== Rattus norvegicus Adra2a Alpha-2A adrenergic receptor ==

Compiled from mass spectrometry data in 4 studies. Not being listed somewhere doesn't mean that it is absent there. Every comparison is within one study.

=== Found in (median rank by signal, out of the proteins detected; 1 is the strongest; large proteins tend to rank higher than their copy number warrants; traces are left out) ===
lateral septum | rank 2200 of 3800 (1 study)
INS-1E cells | rank 4700 of 10000 (1 study)

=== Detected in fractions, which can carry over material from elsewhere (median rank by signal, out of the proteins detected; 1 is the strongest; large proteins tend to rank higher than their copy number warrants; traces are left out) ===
cortical neurons, cell surface | rank 170 of 830 (1 study)

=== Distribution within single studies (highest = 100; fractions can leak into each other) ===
fractions of INS-1E cells: membranes 100, nucleus 71, whole 71, cytoplasm 7

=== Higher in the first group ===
NHE6 knockout vs wild type, in hippocampus of 8.5-month-old male rats: 1.7× (n=7)

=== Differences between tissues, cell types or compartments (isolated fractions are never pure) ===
cytoplasm vs total lysate, in Rattus norvegicus INS-1E cells: 16× lower (n=3)